KLHL17 – Kelch-like protein 17 in Homo sapiens

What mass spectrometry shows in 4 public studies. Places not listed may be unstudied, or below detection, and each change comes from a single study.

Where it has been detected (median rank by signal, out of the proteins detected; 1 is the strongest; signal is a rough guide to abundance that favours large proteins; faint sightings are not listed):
* D283 Med cells; rank 6100 of 9600 (1 study)

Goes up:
* 8 uM Bortezomib (4 h) vs untreated, proliferative cells — human IMR90 lung fibroblasts — 1.6x (n=4)

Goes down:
* DMAG-17 (3 days) vs untreated — proliferative early-passage human IMR90 lung fibroblasts — quantified only in untreated (n=3)

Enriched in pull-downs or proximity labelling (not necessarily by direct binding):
* EGFP-MAST1 truncation mast27 pull-down vs EGFP alone — GFP-Trap pull-downs from human HEK293 cells overexpressing EGFP-tagged constructs — quantified only in MAST1 trunc 27 (n=3)
* EGFP-MAST1 truncation mast116 pull-down vs EGFP alone — GFP-Trap pull-downs from human HEK293 cells overexpressing EGFP-tagged constructs — quantified only in MAST1 trunc 116 (n=3)
* EGFP-MAST1 truncation mast168 pull-down vs EGFP alone — GFP-Trap pull-downs from human HEK293 cells overexpressing EGFP-tagged constructs — quantified only in MAST1 trunc 168 (n=3)

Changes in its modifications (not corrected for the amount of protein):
* S19 phosphorylation (Q6TDP4): 10% serum (10 min) vs untreated — human cardiac myocytes (HCM) in culture — 15x lower (n=4)
* S19 phosphorylation (Q6TDP4): 10% serum (10 min) vs untreated — human ML-1 cells — 4.6x higher (n=4)